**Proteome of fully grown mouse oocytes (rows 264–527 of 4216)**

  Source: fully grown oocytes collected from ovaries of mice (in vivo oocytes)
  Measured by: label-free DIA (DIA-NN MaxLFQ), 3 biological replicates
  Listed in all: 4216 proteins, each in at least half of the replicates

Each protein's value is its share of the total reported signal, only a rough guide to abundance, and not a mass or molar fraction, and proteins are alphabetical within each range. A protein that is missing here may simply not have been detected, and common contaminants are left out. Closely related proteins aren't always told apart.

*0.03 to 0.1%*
  Adk (Adenosine kinase)
  Afdn (Afadin)
  Afg3l2 (Mitochondrial inner membrane m-AAA protease component AFG3L2)
  Ahsa1 (Activator of 90 kDa heat shock protein ATPase homolog 1)
  Akap1 (A-kinase anchor protein 1, mitochondrial)
  Akap12 (A-kinase anchor protein 12)
  Akr1b1 (Aldo-keto reductase family 1 member B1)
  Aldh9a1 (4-trimethylaminobutyraldehyde dehydrogenase)
  Apoo (MICOS complex subunit Mic26)
  Arl3 (ADP-ribosylation factor-like protein 3)
  Arl8b (ADP-ribosylation factor-like protein 8B)
  Armc1 (Armadillo repeat-containing protein 1)
  Arpc2 (Actin-related protein 2/3 complex subunit 2)
  Aspscr1 (Tether containing UBX domain for GLUT4)
  Atg16l1 (Autophagy-related protein 16-1)
  Atl3 (Atlastin-3)
  Atp1a1 (Sodium/potassium-transporting ATPase subunit alpha-1)
  Atp5f1c (ATP synthase F(1) complex subunit gamma, mitochondrial)
  Atp5mg (ATP synthase F(0) complex subunit g, mitochondrial)
  Atp6v0d1 (V-type proton ATPase subunit d 1)
  Atp6v1c1 (V-type proton ATPase subunit C 1)
  Atp6v1f (V-type proton ATPase subunit F)
  Cap1 (Adenylyl cyclase-associated protein 1)
  Cdk1 (Cyclin-dependent kinase 1)
  Cgn (Cingulin)
  Clic4 (Chloride intracellular channel protein 4)
  Cmpk1 (UMP-CMP kinase)
  Copb1 (Coatomer subunit beta)
  Cops7b (COP9 signalosome complex subunit 7b)
  Cox5b (Cytochrome c oxidase subunit 5B, mitochondrial)
  Cpeb1 (Cytoplasmic polyadenylation element-binding protein 1)
  Ctps2 (CTP synthase 2)
  Cyb5r3 (NADH-cytochrome b5 reductase 3)
  Cycs (Cytochrome c, somatic)
  Daglb (Diacylglycerol lipase-beta)
  Ddx1 (ATP-dependent RNA helicase DDX1)
  Dnaja1 (DnaJ homolog subfamily A member 1)
  Dnm1l (Dynamin-1-like protein)
  Dync1h1 (Cytoplasmic dynein 1 heavy chain 1)
  Echdc3 (Enoyl-CoA hydratase domain-containing protein 3, mitochondrial)
  Eea1 (Early endosome antigen 1)
  Eef1g (Elongation factor 1-gamma)
  Eif4h (Eukaryotic translation initiation factor 4H)
  Eif5 (Eukaryotic translation initiation factor 5)
  Elavl2 (ELAV-like protein 2)
  Elavl3 (ELAV-like protein 3)
  Elob (Elongin-B)
  Eprs1 (Bifunctional glutamate/proline--tRNA ligase)
  Etf1 (Eukaryotic peptide chain release factor subunit 1)
  Fbxw18 (Expressed sequence C85627)
  Fkbp2 (Peptidyl-prolyl cis-trans isomerase FKBP2)
  Fmnl2 (Formin-like 2)
  Fmnl3 (Formin-like protein 3)
  Fxr1 (RNA-binding protein FXR1)
  Ganab (Neutral alpha-glucosidase AB)
  Gbe1 (1,4-alpha-glucan-branching enzyme)
  Get3 (ATPase GET3)
  Gk (Glycerol kinase)
  Gnai2 (Guanine nucleotide-binding protein G(i) subunit alpha-2)
  Gpi (Glucose-6-phosphate isomerase)
  Grsf1 (G-rich sequence factor 1)
  Hadhb (Trifunctional enzyme subunit beta, mitochondrial)
  Hsd17b10 (3-hydroxyacyl-CoA dehydrogenase type-2)
  Hspa4l (Heat shock 70 kDa protein 4L)
  Ifit1bl2 (Interferon induced protein with tetratricopeptide repeats 1B like 2)
  Kpnb1 (Importin subunit beta-1)
  Lamtor1 (Ragulator complex protein LAMTOR1)
  Lsm2 (U6 snRNA-associated Sm-like protein LSm2)
  Lsm3 (U6 snRNA-associated Sm-like protein LSm3)
  Lsm6 (U6 snRNA-associated Sm-like protein LSm6)
  Map4 (Microtubule-associated protein 4)
  Mat2b (Methionine adenosyltransferase 2 subunit beta)
  Micu2 (Calcium uptake protein 2, mitochondrial)
  Mif (Macrophage migration inhibitory factor)
  Mycbp (c-Myc-binding protein)
  Myh9 (Myosin-9)
  Myl3 (Myosin light chain 3)
  Myo1b (Unconventional myosin-Ib)
  Myo5b (Unconventional myosin-Vb)
  Ncl (Nucleolin)
  Nsfl1c (NSFL1 cofactor p47)
  Nt5c2 (Cytosolic purine 5'-nucleotidase)
  Nucb1 (Nucleobindin-1)
  Nup93 (Nuclear pore complex protein Nup93)
  Ogdhl (2-oxoglutarate dehydrogenase-like, mitochondrial)
  Pcna (Proliferating cell nuclear antigen)
  Pdha1 (Pyruvate dehydrogenase E1 component subunit alpha, somatic form, mitochondrial)
  Pfdn4 (Prefoldin subunit 4)
  Polr2g (DNA-directed RNA polymerase II subunit RPB7)
  Ppid (Peptidyl-prolyl cis-trans isomerase D)
  Prdx4 (Peroxiredoxin-4)
  Psma2 (Proteasome subunit alpha type-2)
  Psma5 (Proteasome subunit alpha type-5)
  Psmc1 (26S proteasome regulatory subunit 4)
  Psmc2 (26S proteasome regulatory subunit 7)
  Psmc5 (26S proteasome regulatory subunit 8)
  Psmd11 (26S proteasome non-ATPase regulatory subunit 11)
  Psmd2 (26S proteasome non-ATPase regulatory subunit 2)
  Psmd5 (26S proteasome non-ATPase regulatory subunit 5)
  Ptbp2 (Polypyrimidine tract-binding protein 2)
  Puf60 (Poly(U)-binding-splicing factor PUF60)
  Pycr3 (Pyrroline-5-carboxylate reductase 3)
  Rab3gap2 (Rab3 GTPase-activating protein non-catalytic subunit)
  Rab4a (Ras-related protein Rab-4A)
  Rab7a (Ras-related protein Rab-7a)
  Rars1 (Arginine--tRNA ligase, cytoplasmic)
  Rbbp7 (Retinoblastoma binding protein 7, chromatin remodeling factor)
  Rhoa (Transforming protein RhoA)
  Rmdn3 (Regulator of microtubule dynamics protein 3)
  Rnf114 (E3 ubiquitin-protein ligase RNF114)
  Rpl12 (Large ribosomal subunit protein uL11)
  Rpl13a (Large ribosomal subunit protein uL13)
  Rpl15 (Large ribosomal subunit protein eL15)
  Rpl38 (Large ribosomal subunit protein eL38)
  Rpn2 (Dolichyl-diphosphooligosaccharide--protein glycosyltransferase subunit 2)
  Rps12 (Small ribosomal subunit protein eS12)
  Rps13 (Small ribosomal subunit protein uS15)
  Rps24 (Small ribosomal subunit protein eS24)
  Rps27a (Ubiquitin-ribosomal protein eS31 fusion protein)
  Rps28 (Small ribosomal subunit protein eS28)
  Rpsa (Small ribosomal subunit protein uS2)
  Ruvbl2 (RuvB-like 2)
  Scfd1 (Sec1 family domain-containing protein 1)
  Sec22b (SEC22 homolog B, vesicle trafficking protein)
  Slc25a5 (ADP/ATP translocase 2)
  Sugt1 (Protein SGT1 homolog)
  Timm44 (Mitochondrial import inner membrane translocase subunit TIM44)
  Tpp2 (Tripeptidyl-peptidase 2)
  Tpt1 (Translationally-controlled tumor protein)
  Txndc5 (Thioredoxin domain-containing protein 5)
  Ube2k (Ubiquitin-conjugating enzyme E2 K)
  Ube2m (NEDD8-conjugating enzyme Ubc12)
  Ubfd1 (Ubiquitin domain-containing protein UBFD1)
  Usp14 (Ubiquitin carboxyl-terminal hydrolase 14)
  Usp7 (Ubiquitin carboxyl-terminal hydrolase 7)
  Vamp7 (Vesicle-associated membrane protein 7)
  Vdac2 (Non-selective voltage-gated ion channel VDAC2)
  Vps26a (Vacuolar protein sorting-associated protein 26A)
  Vps4a (Vacuolar protein sorting-associated protein 4A)
  Wdr1 (WD repeat-containing protein 1)
  Zbed3 (Zinc finger BED domain-containing protein 3)
  Zp2 (Zona pellucida sperm-binding protein 2)

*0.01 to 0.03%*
  Aaas (Aladin)
  Abr (Active breakpoint cluster region-related protein)
  Aco1 (Cytoplasmic aconitate hydratase)
  Acot8 (Acyl-coenzyme A thioesterase 8)
  Acp1 (Low molecular weight phosphotyrosine protein phosphatase)
  Acsl1 (Long-chain-fatty-acid--CoA ligase 1)
  Actr3 (Actin-related protein 3)
  Adsl (Adenylosuccinate lyase)
  Ahcy (Adenosylhomocysteinase)
  Ap1b1 (AP complex subunit beta)
  Arhgdia (Rho GDP-dissociation inhibitor 1)
  Arl2 (ADP-ribosylation factor-like protein 2)
  Arpc1b (Actin-related protein 2/3 complex subunit 1B)
  Arpp19 (cAMP-regulated phosphoprotein 19)
  Asz1 (Ankyrin repeat, SAM and basic leucine zipper domain-containing protein 1)
  Atg5 (Autophagy protein 5)
  Atp5pb (ATP synthase peripheral stalk subunit b, mitochondrial)
  Atp6v1b2 (V-type proton ATPase subunit B, brain isoform)
  Capn1 (Calpain-1 catalytic subunit)
  Cct5 (T-complex protein 1 subunit epsilon)
  Cdc42 (Cell division control protein 42 homolog)
  Cdk5 (Cyclin-dependent kinase 5)
  Ckap5 (Cytoskeleton-associated protein 5)
  Clybl (Citramalyl-CoA lyase, mitochondrial)
  Coasy (Bifunctional coenzyme A synthase)
  Cope (Coatomer subunit epsilon)
  Copg1 (Coatomer subunit gamma-1)
  Cops7a (COP9 signalosome complex subunit 7a)
  Cpt2 (Carnitine O-palmitoyltransferase 2, mitochondrial)
  Csrp1 (Cysteine and glycine-rich protein 1)
  Cul4b (Cullin-4B)
  Dcaf8 (DDB1- and CUL4-associated factor 8)
  Dnaja3 (DnaJ homolog subfamily A member 3, mitochondrial)
  Echs1 (Enoyl-CoA hydratase, mitochondrial)
  Eif3j1 (Eukaryotic translation initiation factor 3 subunit J-A)
  Eif5a (Eukaryotic translation initiation factor 5A-1)
  Ethe1 (Persulfide dioxygenase ETHE1, mitochondrial)
  Fbp1 (Fructose-1,6-bisphosphatase 1)
  Fbxw20 (F-box and WD-40 domain protein 12)
  Fh (Fumarate hydratase, mitochondrial)
  Glmn (Glomulin)
  Glrx3 (Glutaredoxin-3)
  Gps1 (COP9 signalosome complex subunit 1)
  Gpx3 (Glutathione peroxidase 3)
  Hibadh (3-hydroxyisobutyrate dehydrogenase, mitochondrial)
  Hsdl2 (Hydroxysteroid dehydrogenase-like protein 2)
  Ist1 (IST1 homolog)
  Kbtbd8 (Kelch repeat and BTB domain-containing protein 8)
  Kit (Mast/stem cell growth factor receptor Kit)
  Ktn1 (Kinectin)
  Lancl1 (Glutathione S-transferase LANCL1)
  Lcp1 (Plastin-2)
  Letm1 (Mitochondrial proton/calcium exchanger protein)
  Lpin2 (Phosphatidate phosphatase LPIN2)
  Lrpap1 (Alpha-2-macroglobulin receptor-associated protein)
  Lrrc47 (Leucine-rich repeat-containing protein 47)
  Lsm14b (Protein LSM14 homolog B)
  Mgst3 (Glutathione S-transferase 3, mitochondrial)
  Mthfd1 (C-1-tetrahydrofolate synthase, cytoplasmic)
  Natd1 (Protein NATD1)
  Nceh1 (Neutral cholesterol ester hydrolase 1)
  Ndufs1 (NADH-ubiquinone oxidoreductase 75 kDa subunit, mitochondrial)
  Ndufs3 (NADH dehydrogenase [ubiquinone] iron-sulfur protein 3, mitochondrial)
  Npepps (Puromycin-sensitive aminopeptidase)
  Oas1d (Inactive 2'-5'-oligoadenylate synthase 1D)
  Ogdh (2-oxoglutarate dehydrogenase complex component E1)
  Ostf1 (Osteoclast-stimulating factor 1)
  Park7 (Parkinson disease protein 7 homolog)
  Pcmt1 (Protein-L-isoaspartate(D-aspartate) O-methyltransferase)
  Pfkl (ATP-dependent 6-phosphofructokinase, liver type)
  Pgm1 (Phosphoglucomutase 1)
  Pitrm1 (Presequence protease, mitochondrial)
  Plaa (Phospholipase A-2-activating protein)
  Plin3 (Perilipin-3)
  Ppp1r7 (Protein phosphatase 1 regulatory subunit 7)
  Prune1 (Exopolyphosphatase PRUNE1)
  Psmc3 (26S proteasome regulatory subunit 6A)
  Psmc6 (26S proteasome regulatory subunit 10B)
  Psmd14 (26S proteasome non-ATPase regulatory subunit 14)
  Psmd6 (26S proteasome non-ATPase regulatory subunit 6)
  Psmd7 (26S proteasome non-ATPase regulatory subunit 7)
  Qdpr (Dihydropteridine reductase)
  Rab2a (Ras-related protein Rab-2A)
  Rab3gap1 (Rab3 GTPase-activating protein catalytic subunit)
  Rpa1 (Replication protein A 70 kDa DNA-binding subunit)
  Rpl10a (Large ribosomal subunit protein uL1)
  Rpl22 (Large ribosomal subunit protein eL22)
  Rpl24 (Large ribosomal subunit protein eL24)
  Rpl27a (Large ribosomal subunit protein uL15)
  Rps15a (Small ribosomal subunit protein uS8)
  Rps18 (Small ribosomal subunit protein uS13)
  Rps25 (Small ribosomal subunit protein eS25)
  Rps4x (Small ribosomal subunit protein eS4)
  Scp2 (Sterol carrier protein 2)
  Sdha (Succinate dehydrogenase [ubiquinone] flavoprotein subunit, mitochondrial)
  Slc25a3 (Solute carrier family 25 member 3)
  Srm (Spermidine synthase)
  Ssrp1 (FACT complex subunit SSRP1)
  Stat3 (Signal transducer and activator of transcription 3)
  Strn (Striatin)
  Stx5 (Syntaxin-5)
  Tacc2 (Transforming, acidic coiled-coil containing protein 2)
  Tbca (Tubulin-specific chaperone A)
  Tbcb (Tubulin-folding cofactor B)
  Tm9sf2 (Transmembrane 9 superfamily member 2)
  Tmed2 (Transmembrane emp24 domain-containing protein 2)
  Tpi1 (Triosephosphate isomerase)
  Tubal3 (Tubulin alpha chain-like 3)
  Tufm (Elongation factor Tu, mitochondrial)
  Txn (Thioredoxin)
  Ubr4 (E3 ubiquitin-protein ligase UBR4)
  Upf1 (Regulator of nonsense transcripts 1)
  Uso1 (General vesicular transport factor p115)
  Usp15 (Ubiquitin carboxyl-terminal hydrolase 15)
  Usp9x (Ubiquitin carboxyl-terminal hydrolase 9X)
  Vac14 (Protein VAC14 homolog)
  Vapb (Vesicle-associated membrane protein-associated protein B)
  Vbp1 (Prefoldin subunit 3)
  Vdac1 (Non-selective voltage-gated ion channel VDAC1)
  Vps29 (Vacuolar protein sorting-associated protein 29)
  Wars1 (Tryptophan--tRNA ligase, cytoplasmic)
  Xpo1 (Exportin-1)